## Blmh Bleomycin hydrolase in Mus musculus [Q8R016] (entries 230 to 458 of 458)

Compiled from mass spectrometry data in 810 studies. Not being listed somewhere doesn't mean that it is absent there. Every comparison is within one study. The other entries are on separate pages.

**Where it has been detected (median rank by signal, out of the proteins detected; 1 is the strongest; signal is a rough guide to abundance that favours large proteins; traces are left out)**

- distal colon; #1400 of 6000 (1 study)
- tail tendon; #890 of 2300 (1 study)
- marginal zone B cells; #1300 of 4900 (1 study)
- brown adipose tissue; #1300 of 4600 (9 studies, middle half 1200 to 1400)
- proximal colon; #1500 of 5900 (1 study)
- splenic marginal zone B cells; #1300 of 4900 (1 study)
- primary hepatocytes; #1300 of 4900 (2 studies, 1100 to 1500)
- aortic arch; #830 of 1900 (2 studies, 780 to 890)
- muscle stem cells; #1400 of 5900 (2 studies, 880 to 2000)
- motor cortex; #860 of 2100 (1 study)
- small cell lung cancer cells; #1400 of 5700 (1 study)
- AML12 cells; #1200 of 4100 (3 studies, 1200 to 1300)
- C2C12 myoblasts; #790 of 1700 (1 study)
- visceral adipose tissue; #1500 of 6300 (2 studies, 1100 to 2000)
- lung adenocarcinoma cells; #1400 of 5500 (1 study)
- submandibular gland; #1200 of 3900 (1 study)
- activated CD4+ T cells; #1300 of 4600 (2 studies, 1100 to 1500)
- heart infarct border zone; #1000 of 2900 (1 study)
- late 1-cell embryo; #1400 of 5200 (2 studies, 910 to 1900)
- embryonic fibroblasts; #1400 of 5000 (23 studies, middle half 880 to 1600)
- left ventricle; #1400 of 4800 (5 studies, 1100 to 2000)
- morula; #1300 of 4300 (2 studies, 570 to 2000)
- gonadal white adipose tissue; #640 of 1000 (1 study)
- right ventricle; #1400 of 4800 (4 studies, 930 to 2000)
- bone marrow-derived macrophages (Mus musculus with Mycobacterium avium); #930 of 2100 (1 study)
- frontal cortex; #1500 of 5400 (2 studies, 990 to 2000)
- pancreatic cancer cells; #1700 of 7100 (1 study)
- 8-cell embryo; #1300 of 3900 (2 studies, 880 to 1600)
- J774A.1 cells; #1600 of 5900 (1 study)
- cortical GFP-negative cells; #1300 of 3900 (2 studies, 1200 to 1400)
- quadriceps muscle; #1100 of 3100 (3 studies, 290 to 1300)
- hippocampal CA pyramidal cell layer; #1300 of 3800 (1 study)
- 4-cell embryo; #1200 of 3600 (2 studies, 820 to 1600)
- 3T3-L1 adipocytes; #1100 of 3000 (1 study)
- 1-cell embryo; #1000 of 2500 (1 study)
- heart; #1400 of 4400 (25 studies, middle half 1100 to 1600)
- colon; #1200 of 3400 (11 studies, middle half 1000 to 1400)
- kidney cortex; #850 of 1700 (1 study)
- sublingual gland; #1300 of 3900 (1 study)
- cancer-associated fibroblasts; #1600 of 5500 (1 study)
- cornea; #720 of 1100 (1 study)
- MEF cells; #1500 of 5100 (1 study)
- tibialis anterior muscle; #960 of 2000 (3 studies, 640 to 1000)
- adipose tissue; #1800 of 6500 (1 study)
- lung fibroblasts; #1900 of 7100 (1 study)
- splenic CD4+ T cells; #910 of 1700 (1 study)
- colon epithelial cells; #1700 of 5800 (4 studies, 1000 to 2400)
- flexor digitorum brevis muscle; #910 of 1700 (1 study)
- cortical thymic epithelial cells; #1200 of 2900 (1 study)
- heart left ventricle; #1500 of 4200 (5 studies, 460 to 1900)
- small intestine epithelium; #1500 of 4200 (2 studies, 1400 to 1500)
- pericytes; #1600 of 5000 (1 study)
- EpH4 cells; #990 of 1800 (1 study)
- kidney tubules; #1800 of 6100 (2 studies, 1100 to 2500)
- cecal contents (microbial community with Mus musculus); #1000 of 1800 (1 study)
- B16-F10 cells; #2000 of 7400 (1 study)
- medial forebrain bundle; #910 of 1500 (1 study)
- intestine; #1900 of 6000 (4 studies, 260 to 2100)
- pancreatic cancer organoids; #1700 of 5100 (1 study)
- muscle-tendon junction; #1400 of 3400 (1 study)
- osteoclasts; #1400 of 3400 (1 study)
- caudate putamen; #920 of 1500 (1 study)
- Th17 cells; #1600 of 4600 (2 studies, 880 to 2400)
- MPC3 cells; #1200 of 2500 (1 study)
- ventral mesencephalon; #940 of 1500 (1 study)
- colon (Mus musculus with Citrobacter rodentium); #1700 of 4700 (1 study)
- alveolar macrophages; #1600 of 4000 (1 study)
- splenic red pulp macrophages; #2000 of 6400 (1 study)
- suprachiasmatic nucleus; #980 of 1500 (1 study)
- alveolar type 2 cells; #1600 of 3700 (1 study)
- naive CD4+ T cells; #1500 of 3500 (2 studies, 460 to 2600)
- kidney (Mus musculus with Mouse kidney parvovirus); #1200 of 2100 (1 study)
- circle of Willis; #1700 of 4000 (1 study)
- monocytic MDSCs; #1100 of 1900 (1 study)
- lung tumor-derived cells; #1100 of 1800 (1 study)
- tendon; #1600 of 3600 (1 study)
- full-grown oocytes; #1500 of 3200 (2 studies, 1100 to 1900)
- mammary xenograft tumor (Homo sapiens with Mus musculus); #2400 of 8100 (1 study)
- primary myoblasts; #2000 of 5000 (2 studies, 1400 to 2500)
- hepatoma cells; #2600 of 8600 (1 study)
- bone marrow-derived dendritic cells (Mus musculus with Murine coronavirus); #1400 of 2600 (1 study)
- TtT/GF cells; #1300 of 2000 (1 study)
- intestinal epithelial cells; #2500 of 7300 (1 study)
- bone marrow-derived dendritic cells; #1500 of 2600 (1 study)
- mini-oocytes; #2300 of 6000 (1 study)
- blastocyst; #2100 of 5100 (2 studies, 1600 to 2600)
- induced regulatory T cells; #1900 of 3800 (1 study)
- Purkinje cells; #1600 of 2600 (1 study)
- prostate; #1700 of 3100 (2 studies, 1700 to 1800)
- kidney medullary cells; #2200 of 4200 (1 study)
- Y1 cells; #2000 of 3400 (1 study)
- hematopoietic stem cells; #2500 of 5100 (2 studies, 980 to 4000)
- Paneth cells; #2400 of 4600 (1 study)
- KPK cells; #2200 of 3700 (1 study)
- forebrain excitatory neurons; #2500 of 4700 (1 study)
- hippocampal graft (Homo sapiens with Mus musculus); #3300 of 7600 (1 study)
- Paneth cells (Mus musculus with Salmonella enterica); #2700 of 4600 (1 study)
- colon epithelium (Mus musculus with Citrobacter rodentium); #3900 of 6300 (1 study)

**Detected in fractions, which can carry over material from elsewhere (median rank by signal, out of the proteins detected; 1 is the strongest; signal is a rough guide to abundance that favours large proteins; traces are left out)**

- cortical neurons, membranes; #83 of 1900 (1 study)
- MIN6 cells, culture medium; #89 of 1100 (1 study)
- cortical cultures, culture medium; #210 of 2500 (1 study)
- brain and spinal cord, myelin; #290 of 4400 (1 study)
- hippocampus, cytosol; #420 of 7800 (1 study)
- retina photoreceptor segments, photoreceptor segments; #260 of 3000 (1 study)
- mast cells, secretome; #90 of 340 (1 study)
- cerebral cortex, cytosol; #460 of 8200 (1 study)
- bone marrow, cytoplasm; #440 of 7300 (1 study)
- bone marrow-derived macrophages, culture medium; #180 of 1200 (1 study)
- embryonic fibroblasts, culture medium; #250 of 2300 (2 studies, 240 to 260)
- MC3T3-E1 cells, matrix vesicles; #220 of 1600 (1 study)
- mast cell intracellular traps, secretome; #110 of 440 (1 study)
- cortical cultures, culture medium (Mus musculus with Human alphaherpesvirus 1); #290 of 2600 (1 study)
- gonadal white adipocytes, culture medium; #470 of 6900 (1 study)
- cortical neuron neurites, neurites; #440 of 4500 (1 study)
- mesothelial cells, cytosol; #440 of 4200 (1 study)
- gastrocnemius muscle, soluble fraction; #460 of 4300 (1 study)
- C2C12 cells, cytoplasm; #580 of 6900 (1 study)
- embryonic stem cells, cytosol; #410 of 3300 (1 study)
- small intestinal epithelial cells, cytosol; #530 of 4900 (1 study)
- MC38 cells, culture medium; #320 of 1800 (1 study)
- cerebral cortex, synaptoneurosomes; #710 of 8600 (1 study)
- bone marrow c-Kit+ cells, culture medium; #250 of 1000 (1 study)
- frontal cortex, synaptosomes; #440 of 3000 (1 study)
- retina outer nuclear layer, outer nuclear layer; #480 of 3200 (1 study)
- 9091 pancreatic cancer cells, culture medium; #450 of 2700 (1 study)
- skeletal muscle, cytosol; #330 of 1500 (1 study)
- embryonic fibroblasts, cytoplasm; #400 of 2000 (1 study)
- C2C12 cells, nucleus; #700 of 5800 (1 study)
- cancer-associated fibroblasts, culture medium; #560 of 3400 (1 study)
- brain microvessels, microvascular fragments; #920 of 9100 (1 study)
- astrocytes, culture medium; #570 of 3400 (1 study)
- pancreas, soluble fraction; #620 of 4000 (1 study)
- bone marrow neutrophils, neutrophil extracellular traps; #700 of 4600 (1 study)
- neocortex, 80S ribosomes; #490 of 2200 (1 study)
- hepatocytes, culture medium; #400 of 1400 (1 study)
- brain, synaptoneurosomes; #730 of 4300 (1 study)
- cerebral cortex, synaptosomes; #900 of 6400 (2 studies, 850 to 940)
- brain endothelial cells, culture medium; #500 of 2000 (1 study)
- cortical neuron soma, soma; #860 of 5800 (1 study)
- T-cell blasts, exosomes; #640 of 3100 (1 study)
- stem cells, chromatin; #780 of 4300 (1 study)
- striatum, synaptosomes; #1100 of 7800 (1 study)
- bone marrow neutrophils, neutrophil extracellular traps (Mus musculus with SFTS virus); #790 of 4200 (1 study)
- liver, cytoplasm; #1000 of 6600 (1 study)
- T-cell blasts, T-cell immunological synaptosomes; #710 of 3300 (1 study)
- MH-S cells, extracellular vesicles; #810 of 4300 (1 study)
- primary hepatocytes, culture medium; #670 of 2900 (1 study)
- 8661 pancreatic cancer cells, culture medium; #660 of 2600 (1 study)
- inferior colliculus, synaptosome-enriched P2 fraction; #900 of 4700 (1 study)
- brain, synaptic vesicles; #750 of 3100 (1 study)
- embryonic stem cells, nucleus; #900 of 4200 (1 study)
- primary myoblasts, cytoplasm; #870 of 3800 (1 study)
- pancreatic cancer cells, culture medium; #810 of 2800 (1 study)
- brain, extracellular vesicles; #940 of 3700 (1 study)
- hippocampus, synaptosomes; #1100 of 5000 (3 studies, 930 to 1500)
- synaptosomes; #860 of 3000 (1 study)
- embryonic stem cells, mitotic chromosomes; #920 of 3100 (1 study)
- heart left ventricle, soluble fraction; #1200 of 5500 (1 study)
- heart, membranes; #1400 of 4900 (1 study)
- bone marrow, membranes; #2000 of 8500 (1 study)

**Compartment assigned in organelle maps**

- cytosol; E14TG2a cells
- cytoplasm; liver

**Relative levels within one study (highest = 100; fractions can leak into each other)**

- mesangial cells 100, glomerular endothelial cells 56, podocytes 19
- kidney 100, liver 43, skeletal muscle 43, cerebellum 39, down to heart 20
- thymus 100, spleen 57, lung 36, kidney 6
- BV-2 cells 100, cultured microglia 60, microglia 48
- paw skin 100, dorsal spinal cord 28, sciatic nerve 25, dorsal root ganglion 20
- fractions of neural stem cells: cytosol 100, whole 51, nucleus 10
- fractions of 4T1 cells: motile vesicles 100, 2800 g pellet 78, large extracellular vesicles 58, small extracellular vesicles 21, down to blebbisomes 20

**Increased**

- trametinib plus nintedanib (7 days) vs untreated — secreted proteins in concentrated culture supernatant of mouse 9091 pancreatic cancer cells — 1.6-fold (n=3)
- obese vs lean mice, SEC-isolated AdEVs — adipocyte-derived extracellular vesicles from epididymal white adipose tissue of male C57BL/6J mice, isolated by size-exclusion chromatography — 3.1-fold (n=4)
- midostaurin (100 nM, 24 h) vs untreated — subcellular fractions of mouse Ba/F3 cells expressing FLT3-ITD in the juxtamembrane domain — 1.7-fold (n=3)
- day 3 vs day 0 of reprogramming, wild-type — mouse embryonic fibroblasts and early iPSC colonies during reprogramming with Yamanaka factors — 1.9-fold (n=3)
- day 3 vs day 0 of reprogramming, CYLD-deficient — mouse embryonic fibroblasts and early iPSC colonies during reprogramming with Yamanaka factors — 1.6-fold (n=3)
- 96 h vs 0 h — mouse embryonic stem cell-derived gastruloids — 1.5-fold (n=3)
- 120 h vs 0 h — mouse embryonic stem cell-derived gastruloids — 1.7-fold (n=3)
- NPLC0393 vs no NPLC0393, both with CCl4 — liver of male C57BL/6 mice — 1.4-fold (n=3)
- day 21 vs day 7 of osteogenic differentiation — matrix vesicles isolated from extracellular matrix of MC3T3-E1 mouse osteoblast cultures — 1.5-fold (n=3)
- Pkp2 conditional knockout vs control — right ventricle of mice — 1.4-fold (n=5)
- imiquimod with vehicle gel vs vehicle gel only — back skin of adult mice — 3.2-fold (n=6)
- activated (CD11a-positive) vs control (CD11a-negative) CD4+ T cells, in wild-type mice — flow-sorted splenic CD4+ T cells from Plasmodium chabaudi-infected mice at day 6 of infection — 1.7-fold (n=3)

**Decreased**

- low-quality vs standard-quality feeder layer, medium at 6 h — conditioned medium of lethally irradiated mouse 3T3-J2 fibroblast feeder cells — 7.3-fold (n=3)
- high-fat diet vs normal chow diet — aorta arch of adult male Ldlr-/- mice — 1.7-fold (n=5)
- blastocyst vs full-grown oocyte — blastocysts from C57BL/6J female x PWK/PhJ male mice, cultured in vitro from 8-cell embryos vs full-grown oocytes of C57BL/6J female mice — 2.3-fold (n=2)
- Mtch2 siRNA knockdown vs control siRNA — mitochondria isolated from immortalized mouse brown adipocytes differentiated in culture — 1.6-fold (n=4)
- CD3/CD28 activation for 48 h vs non-stimulated, empty vector — primary CD4+ T cells from mice transduced with an empty vector — 1.8-fold (n=4)
- wild-type C. rodentium-attached cells (6 dpi) vs uninfected — EpCAM+ colonic epithelial cells sorted from distal colon of C57BL/6 mice — 2.2-fold (n=3)
- CRM12 C. rodentium-attached cells (6 dpi) vs uninfected — EpCAM+ colonic epithelial cells sorted from distal colon of C57BL/6 mice — 2-fold (n=3)
- C. rodentium-attached vs non-attached cells, wild-type infection at 6 dpi — EpCAM+ colonic epithelial cells sorted from distal colon of C57BL/6 mice — 1.5-fold (n=3)
- C. rodentium-attached vs non-attached cells, CRM12 infection at 6 dpi — EpCAM+ colonic epithelial cells sorted from distal colon of C57BL/6 mice — 1.4-fold (n=3)
- CYLD-deficient vs wild-type, day 3 of reprogramming — mouse embryonic fibroblasts and early iPSC colonies during reprogramming with Yamanaka factors — 2.5-fold (n=3)
- CYLD-deficient vs wild-type, day 4 of reprogramming — mouse embryonic fibroblasts and early iPSC colonies during reprogramming with Yamanaka factors — 3.1-fold (n=3)
- Dmxl1 and Dmxl2 double knockout vs control sgRNA — conditioned Opti-MEM medium (secretome) of doxycycline-induced Cas9 mouse embryonic fibroblasts — 1.9-fold (n=5)
- COX10 knockout vs wild type — gastrocnemius muscle of adult male mice — 1.7-fold (n=3)
- cardiac-specific Cox10 knockout vs wild type — heart of young mice — 1.3-fold (n=5)
- wild-type Citrobacter rodentium infection vs uninfected — intestinal epithelial cells isolated from the colon of mice — 1.3-fold (n=2)
- Coxiella burnetii infection vs uninfected — extracellular vesicles from J774 mouse macrophage cultures — 1.5-fold
- osmotic stress (sucrose 450 mosm/L, 24 h) vs control medium, both mock transfected — mouse embryonic fibroblast (MEF) cells — 1.6-fold (n=5)
- valinomycin with oleic acid vs valinomycin alone — mouse NIH-3T3 fibroblasts — 2.2-fold (n=3)
- old vs young — back skin of mice — 1.4-fold (n=4)
- smooth muscle-specific LRP1 knockout vs wild type — superior mesenteric artery of 14-week-old mice — 1.6-fold (n=4)
- exercise training vs sedentary — triceps muscle of mice — 1.7-fold (n=5)
- proximal tubule megalin deletion vs Cre-negative control, before cardiac arrest and CPR — 24 h urine collections from adult LRP2(fl/fl);apoE-Cre mice — 2.7-fold (n=2)

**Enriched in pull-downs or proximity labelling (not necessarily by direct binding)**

- doxycycline-induced V2 complementation vs no doxycycline — BiCAP GFP-trap pull-downs of FAM134B1-Venus fragment complexes from C2C12 myotubes — 2.7-fold (n=4)
- FAM134B1/FAM134B2 complex pull-down vs uninduced control — BiCAP GFP-trap pull-downs of FAM134B1-Venus fragment complexes from C2C12 myotubes — 2.5-fold (n=4)
- BirA*-Roquin-1 pull-down vs BirA* alone — streptavidin pull-downs of BirA*-fusion proximity labeling in mouse embryonic fibroblasts (MEFs) — 5.2-fold (n=4)
- TurboID pull-down vs general negative control — TurboID streptavidin pull-downs from mouse embryonic fibroblast cells — 3-fold (n=5)
- hydroxylamine-treated vs no-hydroxylamine control, untreated cells — acyl-biotin exchange pull-downs from immortalized mouse bone marrow-derived macrophages — 6.2-fold (n=3)
- hydroxylamine-treated vs no-hydroxylamine control, LPS-stimulated cells — acyl-biotin exchange pull-downs from immortalized mouse bone marrow-derived macrophages — 5.2-fold (n=3)
- poly(A:U) vs poly(U) — nucleic acid affinity pull-downs from lysates of mouse RAW 264.7 macrophages — 3.7-fold (n=4)

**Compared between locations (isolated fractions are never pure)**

- MoVes vs small EVs — extracellular vesicles from mouse 4T1 breast cancer cells — 5.3-fold higher (n=3)
- brain capillary fraction vs whole brain lysate — Mus musculus — 2.9-fold lower (n=4)
- isolated brain endothelial cells vs full brain tissue — Mus musculus — 2-fold lower (n=4)
- GFP-positive interneurons vs GFP-negative cells, both sham — Mus musculus — 1.6-fold lower (n=6)
- dentate gyrus granule cells vs CA pyramidal cells — Mus musculus — 1.9-fold higher (n=2)
- heart vs skeletal muscle — Mus musculus — 2.1-fold lower (n=4)
- kidney vs liver, ZT7 — Mus musculus nuclear extract — 3.4-fold higher (n=3)
- kidney vs liver, ZT10 — Mus musculus nuclear extract — 1.9-fold higher (n=3)
- liver vs kidney — Mus musculus — 2.3-fold lower (n=4)
- lung vs kidney — Mus musculus — 4.4-fold higher (n=3)
- lung vs liver, ZT7 — Mus musculus nuclear extract — 6-fold higher (n=3)
- mesangial cells vs endothelial cells — Mus musculus — 1.8-fold higher (n=5)
- nucleus vs whole cell input — mouse neural stem cells — 5.2-fold lower (n=4)
- nucleus vs cytosol — mouse neural stem cells — 10-fold lower (n=4)
- sorted mast cells vs total peritoneal exudate cells — Mus musculus — 3.9-fold higher (n=6)
- pDC vs cDC2 — Mus musculus — 1.5-fold higher (n=4)
- podocytes vs endothelial cells — Mus musculus — 2.9-fold lower (n=5)
- outer nuclear layer vs photoreceptor segments, in control mice — Mus musculus — 2.1-fold lower (n=6)
- thymus vs spleen — Mus musculus — 1.5-fold higher (n=3)